Plasmodium falciparum PF3D7_1315700, tRNA (adenine(58)-N(1))-methyltransferase

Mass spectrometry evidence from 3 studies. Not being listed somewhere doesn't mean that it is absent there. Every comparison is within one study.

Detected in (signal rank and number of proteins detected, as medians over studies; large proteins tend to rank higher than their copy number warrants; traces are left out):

* gametocytes [#1200 of 4300 (1 study)]
* cultured cells [#1500 of 3500 (1 study)]
* asexual blood stage (Plasmodium falciparum with Homo sapiens) [#2100 of 5900 (1 study)]